**Tfrc, Transferrin receptor protein 1 in Rattus norvegicus**

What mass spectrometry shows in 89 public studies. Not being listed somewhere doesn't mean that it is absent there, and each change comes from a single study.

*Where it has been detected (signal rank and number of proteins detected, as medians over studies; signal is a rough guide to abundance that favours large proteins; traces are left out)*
  INS-1 832/13 cells: #140 of 3200 (1 study)
  R28 cells: #200 of 4200 (1 study)
  INS-1E cells: #280 of 6300 (2 studies, 94 to 470)
  Sertoli cells: #240 of 4400 (1 study)
  spermatocytes: #250 of 4300 (1 study)
  blood: #160 of 1400 (1 study)
  INS-1 cells: #340 of 5000 (1 study)
  RCS cells: #300 of 3400 (1 study)
  spermatids: #340 of 4200 (1 study)
  primitive heart tube: #480 of 7100 (1 study)
  heart ventricle: #280 of 2100 (1 study)
  lateral septum: #410 of 3800 (1 study)
  cortical neurons: #510 of 3300 (2 studies, 480 to 530)
  cardiomyocytes: #530 of 3500 (4 studies, 260 to 820)
  cardiomyocyte-neuron co-culture: #460 of 2500 (1 study)
  heart primordium: #790 of 7200 (1 study)
  cultured neuronal cells: #740 of 6300 (1 study)
  oligodendrocyte precursor cells: #580 of 3400 (1 study)
  spleen: #540 of 2600 (1 study)
  left ventricle: #770 of 5400 (1 study)
  right ventricle: #800 of 5300 (1 study)
  cardiac fibroblasts: #590 of 2800 (1 study)
  PC12 cells: #820 of 3700 (2 studies, 480 to 1200)
  frontal cortex: #1200 of 6700 (1 study)
  heart: #930 of 4100 (10 studies, middle half 550 to 1400)
  bone marrow mesenchymal stromal cells: #1200 of 7300 (1 study)
  heart left ventricle: #890 of 3300 (4 studies, 280 to 1300)
  atrial cardiomyocytes: #1100 of 4400 (1 study)
  astrocytes: #1100 of 3700 (1 study)
  left atrium: #1300 of 5600 (1 study)
  right atrium: #1500 of 5700 (1 study)
  medial amygdala: #1400 of 4500 (1 study)
  urine: #900 of 1900 (1 study)
  spinal cord: #1600 of 5500 (4 studies, 1200 to 3500)
  medial prefrontal cortex: #1400 of 4500 (1 study)
  skeletal muscle: #1200 of 2600 (2 studies, 1000 to 1500)
  neurointermediate lobe of pituitary: #2300 of 7400 (2 studies, 1800 to 2700)
  brain: #1600 of 3400 (4 studies, 990 to 2900)
  liver: #1600 of 3500 (7 studies, 480 to 3100)
  testis: #1500 of 3000 (4 studies, 1000 to 1700)
  biotube graft: #1100 of 1600 (1 study)
  thymus: #1700 of 3800 (1 study)
  cochlea: #1300 of 2000 (1 study)
  lung: #2100 of 5100 (3 studies, 1800 to 3900)
  hippocampus: #2200 of 5200 (6 studies, 1100 to 2800)
  NR8383 cells: #2700 of 6000 (1 study)
  nucleus accumbens: #2700 of 5900 (2 studies, 2100 to 3300)
  kidney tubules: #2700 of 5900 (1 study)
  cerebellum molecular layer: #2600 of 5100 (1 study)
  trigeminal ganglion: #2500 of 4800 (1 study)
  kidney: #3200 of 6200 (4 studies, 1900 to 4400)
  cerebellar white matter: #2900 of 4900 (1 study)
  glomerulus: #3600 of 6200 (1 study)

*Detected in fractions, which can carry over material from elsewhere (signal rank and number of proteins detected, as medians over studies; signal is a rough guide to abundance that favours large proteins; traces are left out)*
  INS-1E cells, membranes: #210 of 9300 (1 study)
  L6 myoblasts, membranes: #280 of 6200 (1 study)
  cultured neurons, membranes: #210 of 2300 (1 study)
  right ventricle, mitochondria: #240 of 2500 (1 study)
  INS-1E cells, nucleus: #680 of 9300 (1 study)
  liver, microsomes: #560 of 5400 (1 study)
  PC12 cells, culture medium: #520 of 1900 (1 study)
  frontal cortex, synaptosomes: #1100 of 6700 (1 study)

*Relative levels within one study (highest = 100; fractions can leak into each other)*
  left ventricle 100, right ventricle 97, left atrium 41, right atrium 35
  spleen 100, testis 48, skeletal muscle 34, heart 32, down to kidney 11
  testis 100, skeletal muscle 91, lung 56, kidney 40
  angiotumoroids 100, tumor cell spheroids 86, microvascular fragment spheroids 15
  fractions of INS-1E cells: membranes 100, whole 42, nucleus 39, cytoplasm 5

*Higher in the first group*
  angiotumoroid (tumor cells plus microvascular fragments) vs microvascular fragment spheroid — angiotumoroids of primary rat breast tumor cells co-cultured with adipose-derived microvascular fragments in low-attachment culture vs spheroids of rat adipose-derived microvascular fragments grown in low-attachment culture — 6.6x (n=4)
  bile acid diet (1% w/w, 10 days) vs control diet — colonic epithelial cells isolated from male Wistar Munich rats — 1.5x (n=5)
  doxorubicin vs saline — hearts of young Sprague-Dawley rats, males and females pooled — 2.1x (n=6)
  pregnancy (day 18 of gestation) vs non-pregnant — liver of adult female Wistar rats — 1.6x (n=7)
  ATG5 knockout vs wild type — rat PC12 cells (total cell lysate) — 2.6x (n=3)
  3D spheroid culture vs 2D monolayer culture — primary cells from DMBA-induced mammary tumours of female Wistar rats, expanded in culture — 2.3x (n=5)

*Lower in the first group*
  Rbm20 knockout vs wild type — ventricular heart tissue of 3-week-old rats — 2x (n=8)
  thapsigargin 200 nM (24 h) vs untreated — rat INS-1E insulinoma cells — 1.5x (n=2)
  1 day of differentiation vs undifferentiated myoblasts — membrane-enriched fraction of rat L6 myoblast cell line differentiated into myotubes — 1.5x (n=3)
  Tbx18 transduction vs GFP transduction — neonatal rat ventricular myocytes in culture — 1.3x (n=5)
  2 µM tebufenpyrad (24 h) vs DMSO solvent control — primary rat hepatocytes in culture — 1.7x (n=3)
  Torin1 vs untreated, wild type — rat RCS chondrosarcoma cells — 1.7x (n=4)
  Torin1 vs untreated, Fam134a knockout — rat RCS chondrosarcoma cells — 1.6x (n=4)

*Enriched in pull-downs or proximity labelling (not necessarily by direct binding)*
  UV crosslinking vs no UV, after pacSph labelling — streptavidin pull-downs of pacSph-labelled sphingolipid-protein complexes from Sgpl1-knockout rat Ins1E cells — 7.9x (n=4, technical repeats)
  catalytically inactive Tent5a M1 pull-down vs uninduced control pull-down — anti-HA pull-downs from rat INS-1E cells — quantified only in Tent5a M1 (n=4)

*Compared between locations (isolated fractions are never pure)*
  synaptic vesicle fraction vs synaptosome fraction — Rattus norvegicus brain — 3.9x higher (n=3)
  cardiac fibroblasts vs cardiomyocytes — Rattus norvegicus — 2.5x lower (n=3)
  defect callus with scaffold vs contralateral bone, diabetic rats, 21 days — femoral bone tissue of rats — 3.2x lower (n=4)
  cytoplasm vs total lysate — Rattus norvegicus INS-1E cells — 10x lower (n=3)
  membrane fraction vs total lysate — Rattus norvegicus INS-1E cells — 1.9x higher (n=3)
  tubules vs glomeruli, after ex vivo perifusion — Rattus norvegicus — 2.3x higher (n=3)
  left atrium vs left ventricle — heart tissue of rats — 2.4x lower (n=3)
  right atrium vs right ventricle — heart tissue of rats — 2.8x lower (n=3)
  leg muscle vs kidney — Rattus norvegicus — 2.5x higher (n=4)
  testis vs liver, both fresh frozen — Rattus norvegicus — 2.9x higher (n=4)
  testis vs kidney — Rattus norvegicus — 2.6x higher (n=4)